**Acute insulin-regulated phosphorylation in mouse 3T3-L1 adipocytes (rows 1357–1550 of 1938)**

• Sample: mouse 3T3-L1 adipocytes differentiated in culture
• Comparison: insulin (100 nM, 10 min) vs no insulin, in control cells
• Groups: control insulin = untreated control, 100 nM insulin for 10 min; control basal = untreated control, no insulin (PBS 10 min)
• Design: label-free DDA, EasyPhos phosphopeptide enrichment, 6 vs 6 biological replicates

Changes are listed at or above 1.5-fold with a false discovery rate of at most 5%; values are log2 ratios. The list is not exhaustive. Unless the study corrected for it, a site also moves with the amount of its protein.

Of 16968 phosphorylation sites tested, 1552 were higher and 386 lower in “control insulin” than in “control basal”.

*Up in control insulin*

| Gene | Site | Accession | Name | Log2 ratio | q |
| --- | --- | --- | --- | --- | --- |
| Msl3 | T409 | Q9WVG9 | MSL complex subunit 3 | +1.6 | 2e-05 |
| Ogfod1 | S400 | Q3U0K8 | Prolyl 3-hydroxylase OGFOD1 | +1.6 | 0.003 |
| Phf2 | Y898 | Q9WTU0 | Lysine-specific demethylase PHF2 | +1.6 | 0.0002 |
| Ahcyl2 | S109 | Q68FL4 | Putative adenosylhomocysteinase 3 | +1.6 | 0.04 |
| Ube4b | S31 | Q9ES00 | Ubiquitin conjugation factor E4 B | +1.6 | 0.04 |
| Ncbp1 | S7 | Q3UYV9 | Nuclear cap-binding protein subunit 1 | +1.6 | 0.02 |
| Thrap3 | S238 | Q569Z6 | Thyroid hormone receptor-associated protein 3 | +1.6 | 5e-06 |
| Pcm1 | S380 | Q9R0L6 | Pericentriolar material 1 protein | +1.6 | 0.0005 |
| Stx7 | S126 | O70439 | Syntaxin-7 | +1.6 | 0.03 |
| Wrnip1 | S75 | Q91XU0 | ATPase WRNIP1 | +1.6 | 0.002 |
| Crtc3 | S391 | Q91X84 | CREB-regulated transcription coactivator 3 | +1.6 | 0.01 |
| Rictor | S1176 | Q6QI06 | Rapamycin-insensitive companion of mTOR | +1.6 | 0.002 |
| Pip4k2b | Y320 | Q80XI4 | Phosphatidylinositol 5-phosphate 4-kinase type-2 beta | +1.6 | 0.0005 |
| Zc3h12a | S454 | Q5D1E7 | Endoribonuclease ZC3H12A | +1.6 | 3e-05 |
| Tom1 | S160 and/or T164 | O88746 | Target of Myb1 membrane trafficking protein | +1.6 | 0.0003 |
| Dido1 | S657 | Q8C9B9 | Death-inducer obliterator 1 | +1.6 | 0.004 |
| Sh3pxd2a | S721 | O89032 | SH3 and PX domain-containing protein 2A | +1.6 | 1e-05 |
| Phf2 | S893 | Q9WTU0 | Lysine-specific demethylase PHF2 | +1.6 | 4e-05 |
| Nrip1 | S808 | Q8CBD1 | Nuclear receptor-interacting protein 1 | +1.6 | 1e-06 |
| Nup153 | S822 | E9Q3G8 | Nuclear pore complex protein Nup153 | +1.6 | 0.0001 |
| Prrc2a | S1083 | Q7TSC1 | Protein PRRC2A | +1.6 | 0.004 |
| Ap3d1 | S825 | O54774 | AP-3 complex subunit delta-1 | +1.6 | 0.02 |
| Map1a | S1159 | Q9QYR6 | Microtubule-associated protein 1A | +1.6 | 8e-05 |
| Mid1ip1 | S71 | Q9CQ20 | Mid1-interacting protein 1 | +1.6 | 0.003 |
| Wdr33 | S1273 | Q8K4P0 | pre-mRNA 3' end processing protein WDR33 | +1.6 | 0.0002 |
| Ppp4r2 | S226 | Q0VGB7 | Serine/threonine-protein phosphatase 4 regulatory subunit 2 | +1.6 | 7e-05 |
| Lrpap1 | Y203 | P55302 | Alpha-2-macroglobulin receptor-associated protein | +1.6 | 0.04 |
| Fam53a | S186 | E9PV82 | Protein FAM53A | +1.6 | 0.005 |
| Zc3h14 | T387 | Q8BJ05 | Zinc finger CCCH domain-containing protein 14 | +1.6 | 0.04 |
| Kdm5c | S317 | P41230 | Lysine-specific demethylase 5C | +1.6 | 0.0001 |
| Sorbs1 | S96 | Q62417 | Sorbin and SH3 domain-containing protein 1 | +1.6 | 0.008 |
| Map1a | T1162 | Q9QYR6 | Microtubule-associated protein 1A | +1.6 | 7e-05 |
| Trim28 | S473 | Q62318 | Transcription intermediary factor 1-beta | +1.6 | 4e-06 |
| Dcaf6 | S336 | Q9DC22 | DDB1- and CUL4-associated factor 6 | +1.6 | 0.0007 |
| Tcf12 | S583 | Q61286 | Transcription factor 12 | +1.6 | 7e-06 |
| Apbb2 | T339 | Q9DBR4 | Amyloid beta precursor protein binding family B member 2 | +1.6 | 0.005 |
| Tank | T293 | P70347 | TRAF family member-associated NF-kappa-B activator | +1.6 | 0.007 |
| Map1a | T1633 | Q9QYR6 | Microtubule-associated protein 1A | +1.6 | 0.03 |
| Tmf1 | S112 | B9EKI3 | TATA element modulatory factor | +1.6 | 0.002 |
| Cic | S2311 | Q924A2 | Protein capicua homolog | +1.6 | 0.001 |
| Rps6kb1 | S447 | Q8BSK8 | Ribosomal protein S6 kinase beta-1 | +1.6 | 0.0006 |
| Ap3d1 | S755 | O54774 | AP-3 complex subunit delta-1 | +1.6 | 0.002 |
| Crtc3 | T394 | Q91X84 | CREB-regulated transcription coactivator 3 | +1.5 | 0.02 |
| Wdr59 | S603 | Q8C0M0 | GATOR2 complex protein WDR59 | +1.5 | 0.005 |
| Egfr | T695 | Q01279 | Epidermal growth factor receptor | +1.5 | 0.004 |
| Bcl9 | S906 | Q9D219 | B-cell CLL/lymphoma 9 protein | +1.5 | 0.005 |
| Kmt2d | T2197 | Q6PDK2 | Histone-lysine N-methyltransferase 2D | +1.5 | 0.009 |
| Ahnak | S5244 | E9Q616 | AHNAK nucleoprotein | +1.5 | 0.0003 |
| Tns1 | S1118 | E9Q0S6 | Tensin-1 | +1.5 | 3e-06 |
| Rubcn | S370 | Q80U62 | Run domain Beclin-1-interacting and cysteine-rich domain-containing protein | +1.5 | 0.05 |
| Parva | S14 and/or S19 | Q9EPC1 | Alpha-parvin | +1.5 | 0.009 |
| Irak2 | S168 | Q8CFA1 | Interleukin-1 receptor-associated kinase-like 2 | +1.5 | 0.04 |
| Slc35e1 | S363 | Q8CD26 | Solute carrier family 35 member E1 | +1.5 | 0.0005 |
| Prkag2 | S71 | Q91WG5 | 5'-AMP-activated protein kinase subunit gamma-2 | +1.5 | 0.01 |
| Mef2a | T480 | Q60929 | Myocyte-specific enhancer factor 2A | +1.5 | 0.003 |
| Tfeb | S331 | Q9R210 | Transcription factor EB | +1.5 | 0.001 |
| Prrc2b | S415 | Q7TPM1 | Protein PRRC2B | +1.5 | 2e-05 |
| Arfip1 | S79 | G5E8V9 | Arfaptin-1 | +1.5 | 0.002 |
| Ankib1 | S906 | Q6ZPS6 | Ankyrin repeat and IBR domain-containing protein 1 | +1.5 | 0.001 |
| Cic | T408 and/or S421 | Q924A2 | Protein capicua homolog | +1.5 | 0.01 |
| Sorbs1 | S1201 | Q62417 | Sorbin and SH3 domain-containing protein 1 | +1.5 | 8e-07 |
| Rtkn | S106 | Q8C6B2 | Rhotekin | +1.5 | 3e-05 |
| Zc3hav1 | S273 | Q3UPF5 | Zinc finger CCCH-type antiviral protein 1 | +1.5 | 6e-05 |
| Nup98 | T670 | Q6PFD9 | Nuclear pore complex protein Nup98-Nup96 | +1.5 | 3e-06 |
| Pds5a | S1300 | Q6A026 | Sister chromatid cohesion protein PDS5 homolog A | +1.5 | 2e-05 |
| Rbm33 | S1032 | Q9CXK9 | RNA-binding protein 33 | +1.5 | 5e-06 |
| Irs1 | S1096 | P35569 | Insulin receptor substrate 1 | +1.5 | 0.01 |
| Snx16 | S29 | Q8C080 | Sorting nexin-16 | +1.5 | 0.003 |
| Pex14 | S232 | Q9R0A0 | Peroxisomal membrane protein PEX14 | +1.5 | 0.03 |
| Syde2 | S1203 | E9PUP1 | Synapse defective 1, Rho GTPase, homolog 2 (C. elegans) | +1.5 | 0.001 |
| Eif4g1 | S1196 | Q6NZJ6 | Eukaryotic translation initiation factor 4 gamma 1 | +1.5 | 0.001 |
| Map2k1 | Y300 | P31938 | Dual specificity mitogen-activated protein kinase kinase 1 | +1.5 | 0.009 |
| Hivep2 | S620 | Q3UHF7 | Transcription factor HIVEP2 | +1.5 | 5e-05 |
| Ccdc6 | Y365 | D3YZP9 | Coiled-coil domain-containing protein 6 | +1.5 | 0.02 |
| Ppp1r12a | S478 | Q9DBR7 | Protein phosphatase 1 regulatory subunit 12A | +1.5 | 0.01 |
| Add3 | T11 | Q9QYB5 | Gamma-adducin | +1.5 | 0.04 |
| Ccdc88a | S1719 | Q5SNZ0 | Girdin | +1.5 | 0.008 |
| Ttyh2 | Y517 | Q3TH73 | Protein tweety homolog 2 | +1.5 | 0.03 |
| Eps15l1 | S695 | Q60902 | Epidermal growth factor receptor substrate 15-like 1 | +1.5 | 7e-06 |
| Reps1 | S539 | O54916 | RalBP1-associated Eps domain-containing protein 1 | +1.5 | 0.003 |
| Yap1 | S378 | P46938 | Transcriptional coactivator YAP1 | +1.5 | 0.03 |
| Nek9 | S834 | Q8K1R7 | Serine/threonine-protein kinase Nek9 | +1.5 | 0.006 |
| Ap3d1 | T758 | O54774 | AP-3 complex subunit delta-1 | +1.5 | 0.0005 |
| Rps6kb2 | S417 | Q9Z1M4 | Ribosomal protein S6 kinase beta-2 | +1.5 | 0.005 |
| Rgcc | S77 | Q9DBX1 | Regulator of cell cycle RGCC | +1.5 | 0.02 |
| Exoc4 | S32 | O35382 | Exocyst complex component 4 | +1.5 | 0.001 |
| Ppp6r2 | S669 | Q8R3Q2 | Serine/threonine-protein phosphatase 6 regulatory subunit 2 | +1.5 | 0.0006 |
| Cdc42ep4 | S308 | Q9JM96 | Cdc42 effector protein 4 | +1.5 | 0.04 |
| Ano8 | S637 | Q6PB70 | Anoctamin-8 | +1.4 | 0.0006 |
| Crybg1 | S406 | A0A0G2JG52 | Crystallin beta-gamma domain containing 1 | +1.4 | 0.004 |
| Tnrc6b | S1194 | Q8BKI2 | Trinucleotide repeat-containing gene 6B protein | +1.4 | 0.005 |
| Tasor | S653 | Q69ZR9 | Protein TASOR | +1.4 | 0.03 |
| Stat1 | S727 | P42225 | Signal transducer and activator of transcription 1 | +1.4 | 0.0005 |
| Fam193a | S1136 | Q8CGI1 | Protein FAM193A | +1.4 | 0.02 |
| Phldb2 | Y240 | Q8K1N2 | Pleckstrin homology-like domain family B member 2 | +1.4 | 0.01 |
| Dlg1 | S570 | Q811D0 | Disks large homolog 1 | +1.4 | 0.04 |
| Dlg1 | S571 | Q811D0 | Disks large homolog 1 | +1.4 | 0.04 |
| Trip10 | S351 | Q8CJ53 | Cdc42-interacting protein 4 | +1.4 | 0.0005 |
| Prkaa1 | T355 | Q5EG47 | 5'-AMP-activated protein kinase catalytic subunit alpha-1 | +1.4 | 0.04 |
| Mtus1 | S1181 | Q5HZI1 | Microtubule-associated tumor suppressor 1 homolog | +1.4 | 0.04 |
| Trip10 | S350 | Q8CJ53 | Cdc42-interacting protein 4 | +1.4 | 0.005 |
| Fbf1 | S216 | A2A870 | Fas-binding factor 1 | +1.4 | 0.005 |
| Tfe3 | S565 | Q64092 | Transcription factor E3 | +1.4 | 0.01 |
| Fam83h | S1128 | Q148V8 | Protein FAM83H | +1.4 | 0.001 |
| Hspa4 | T540 | Q61316 | Heat shock 70 kDa protein 4 | +1.4 | 0.0004 |
| Tbc1d4 | S673 | Q8BYJ6 | TBC1 domain family member 4 | +1.4 | 0.03 |
| Ppp1r13l | S187 | Q5I1X5 | RelA-associated inhibitor | +1.4 | 0.004 |
| Dlc1 | S129 | Q9R0Z9 | Rho GTPase-activating protein 7 | +1.4 | 4e-05 |
| Ttc28 | T2265 | Q80XJ3 | Tetratricopeptide repeat protein 28 | +1.4 | 0.007 |
| Gorasp2 | T222 | Q99JX3 | Golgi reassembly-stacking protein 2 | +1.4 | 0.01 |
| Gorasp2 | T225 | Q99JX3 | Golgi reassembly-stacking protein 2 | +1.4 | 0.01 |
| Sphk2 | S379 | Q9JIA7 | Sphingosine kinase 2 | +1.4 | 0.001 |
| Tsc22d4 | S30 | Q9EQN3 | TSC22 domain family protein 4 | +1.4 | 0.04 |
| Tnk2 | T618 | O54967 | Activated CDC42 kinase 1 | +1.4 | 0.0008 |
| Ncor1 | S2348 | Q60974 | Nuclear receptor corepressor 1 | +1.4 | 0.0001 |
| Gab2 | Y603 | Q9Z1S8 | GRB2-associated-binding protein 2 | +1.4 | 0.007 |
| Nhsl2 | S499 | B1AXH1 | NHS-like protein 2 | +1.4 | 0.004 |
| Kif5b | S945 | Q61768 | Kinesin-1 heavy chain | +1.4 | 0.02 |
| Ptms | S13 | Q9D0J8 | Parathymosin | +1.4 | 0.03 |
| Sipa1l1 | S1547 | Q8C0T5 | Signal-induced proliferation-associated 1-like protein 1 | +1.4 | 0.001 |
| Rrn3 | S42 | B2RS91 | RNA polymerase I-specific transcription initiation factor RRN3 | +1.4 | 0.002 |
| Rptor | S887 | Q8K4Q0 | Regulatory-associated protein of mTOR | +1.4 | 0.03 |
| Gphn | S188 | Q8BUV3 | Gephyrin | +1.4 | 7e-05 |
| Flna | T1750 | Q8BTM8 | Filamin-A | +1.4 | 0.001 |
| Mpp1 | S57 | P70290 | 55 kDa erythrocyte membrane protein | +1.4 | 8e-05 |
| Map1a | T2239 | Q9QYR6 | Microtubule-associated protein 1A | +1.4 | 0.02 |
| Bcl9 | S104 | Q9D219 | B-cell CLL/lymphoma 9 protein | +1.4 | 5e-05 |
| Tnks1bp1 | S887 | P58871 | 182 kDa tankyrase-1-binding protein | +1.4 | 0.002 |
| Nolc1 | T600 | E9Q5C9 | Nucleolar and coiled-body phosphoprotein 1 | +1.4 | 0.002 |
| Pard3 | S695 | Q99NH2 | Partitioning defective 3 homolog | +1.4 | 0.003 |
| Glyr1 | S130 | Q922P9 | Cytokine-like nuclear factor N-PAC | +1.4 | 0.02 |
| Arhgap5 | S968 | P97393 | Rho GTPase-activating protein 5 | +1.4 | 0.02 |
| Ube4b | T30 | Q9ES00 | Ubiquitin conjugation factor E4 B | +1.4 | 0.006 |
| Synrg | S1067 | Q5SV85 | Synergin gamma | +1.4 | 0.0001 |
| Sgta | S303 | Q8BJU0 | Small glutamine-rich tetratricopeptide repeat-containing protein alpha | +1.4 | 0.009 |
| Sorbs1 | S254 | Q62417 | Sorbin and SH3 domain-containing protein 1 | +1.4 | 0.006 |
| Eeig1 | S252 | Q78T81 | Early estrogen-induced gene 1 protein | +1.4 | 4e-05 |
| Zfyve16 | S906 | Q80U44 | Zinc finger FYVE domain-containing protein 16 | +1.4 | 0.01 |
| Dab2ip | S702 | Q3UHC7 | Disabled homolog 2-interacting protein | +1.4 | 5e-05 |
| Srpk2 | S490 | O54781 | SRSF protein kinase 2 | +1.4 | 0.001 |
| Gapdh | T182 | P16858 | Glyceraldehyde-3-phosphate dehydrogenase | +1.4 | 0.01 |
| Brd8 | T264 and/or S268 | Q8R3B7 | Bromodomain-containing protein 8 | +1.4 | 8e-06 |
| Cgnl1 | T259 | Q6AW69 | Cingulin-like protein 1 | +1.4 | 0.002 |
| Dis3 | T947 | Q9CSH3 | Exosome complex exonuclease RRP44 | +1.4 | 0.001 |
| Dab2 | S401 | P98078 | Disabled homolog 2 | +1.4 | 0.001 |
| Fbxo42 | S365 | Q6PDJ6 | F-box only protein 42 | +1.3 | 0.01 |
| Irs2 | S511 | P81122 | Insulin receptor substrate 2 | +1.3 | 0.03 |
| Sh3bp5l | S30 | Q99LH9 | SH3 domain-binding protein 5-like | +1.3 | 0.0006 |
| Parp4 | S1683 | E9PYK3 | Protein mono-ADP-ribosyltransferase PARP4 | +1.3 | 1e-05 |
| Cobll1 | S384 | Q3UMF0 | Cordon-bleu protein-like 1 | +1.3 | 5e-05 |
| Zfyve16 | S884 | Q80U44 | Zinc finger FYVE domain-containing protein 16 | +1.3 | 0.0009 |
| Map3k1 | S517 | P53349 | Mitogen-activated protein kinase kinase kinase 1 | +1.3 | 0.02 |
| Arhgef12 | S1176 | Q8R4H2 | Rho guanine nucleotide exchange factor 12 | +1.3 | 1e-05 |
| Nup153 | S335 | E9Q3G8 | Nuclear pore complex protein Nup153 | +1.3 | 0.0002 |
| Add1 | T610 | Q9QYC0 | Alpha-adducin | +1.3 | 0.0003 |
| Tnk2 | S622 | O54967 | Activated CDC42 kinase 1 | +1.3 | 0.0002 |
| Rps6ka1 | S352 | P18653 | Ribosomal protein S6 kinase alpha-1 | +1.3 | 0.0003 |
| Ube3b | S420 | Q9ES34 | Ubiquitin-protein ligase E3B | +1.3 | 0.02 |
| Ube2o | S893 | Q6ZPJ3 | (E3-independent) E2 ubiquitin-conjugating enzyme UBE2O | +1.3 | 2e-05 |
| Uvrag | S549 | Q8K245 | UV radiation resistance-associated protein | +1.3 | 0.0007 |
| Wiz | S1050 | O88286 | Protein Wiz | +1.3 | 1e-05 |
| Znf503 | S107 | Q7TMA2 | Zinc finger protein 503 | +1.3 | 0.001 |
| Gphn | S194 | Q8BUV3 | Gephyrin | +1.3 | 7e-05 |
| Bbx | S242 | Q8VBW5 | HMG box transcription factor BBX | +1.3 | 4e-05 |
| Eif4g3 | S436 | Q80XI3 | Eukaryotic translation initiation factor 4 gamma 3 | +1.3 | 0.0004 |
| Srrm2 | S2224 | Q8BTI8 | Serine/arginine repetitive matrix protein 2 | +1.3 | 0.003 |
| Wac | T538 | Q924H7 | WW domain-containing adapter protein with coiled-coil | +1.3 | 0.03 |
| Tsc1 | S1094 | Q9EP53 | Hamartin | +1.3 | 0.01 |
| Arfip2 | T75 | Q8K221 | Arfaptin-2 | +1.3 | 0.02 |
| Nup153 | S339 | E9Q3G8 | Nuclear pore complex protein Nup153 | +1.3 | 0.0001 |
| Ahctf1 | S1092 | Q8CJF7 | Protein ELYS | +1.3 | 0.007 |
| Ssbp3 | S352 | Q9D032 | Single-stranded DNA-binding protein 3 | +1.3 | 0.02 |
| Git1 | S579 | Q68FF6 | ARF GTPase-activating protein GIT1 | +1.3 | 0.02 |
| Tns1 | T166 | E9Q0S6 | Tensin-1 | +1.3 | 0.01 |
| Larp1 | T762 | Q6ZQ58 | La-related protein 1 | +1.3 | 0.01 |
| Rexo1 | S487 | Q7TT28 | RNA exonuclease 1 homolog | +1.3 | 4e-05 |
| Eps15 | T779 | P42567 | Epidermal growth factor receptor substrate 15 | +1.3 | 0.001 |
| Trrap | S775 | Q80YV3 | Transformation/transcription domain-associated protein | +1.3 | 0.02 |
| Cd2ap | S404 | Q9JLQ0 | CD2-associated protein | +1.3 | 0.0002 |
| Ncor2 | S57 | Q9WU42 | Nuclear receptor corepressor 2 | +1.3 | 0.03 |
| Stk3 | S391 | Q9JI10 | Serine/threonine-protein kinase 3 | +1.3 | 7e-06 |
| Cep170 | T912 | Q6A065 | Centrosomal protein of 170 kDa | +1.3 | 0.01 |
| Cmtm4 | S194 | Q8CJ61 | CKLF-like MARVEL transmembrane domain-containing protein 4 | +1.3 | 0.004 |
| Mia2 | S1271 | Q91ZV0 | Melanoma inhibitory activity protein 2 | +1.3 | 1e-05 |
| Irs1 | T441 | P35569 | Insulin receptor substrate 1 | +1.3 | 0.0002 |
| Ahnak | T4342 | E9Q616 | AHNAK nucleoprotein | +1.3 | 8e-05 |
| Rbpms | T118 | Q9WVB0 | RNA-binding protein with multiple splicing | +1.3 | 0.0006 |
| Rictor | S1173 | Q6QI06 | Rapamycin-insensitive companion of mTOR | +1.3 | 0.01 |
| Srpk2 | S487 | O54781 | SRSF protein kinase 2 | +1.3 | 0.01 |
| Tcf20 | S1550 | Q9EPQ8 | Transcription factor 20 | +1.3 | 0.003 |
| Arhgef18 | S961 | Q6P9R4 | Rho guanine nucleotide exchange factor 18 | +1.3 | 0.04 |
| Lrrc47 | S430 | Q505F5 | Leucine-rich repeat-containing protein 47 | +1.3 | 9e-05 |
| Dock7 | S1382 | Q8R1A4 | Dedicator of cytokinesis protein 7 | +1.3 | 0.0008 |
| Zfand5 | S63 | O88878 | AN1-type zinc finger protein 5 | +1.3 | 0.05 |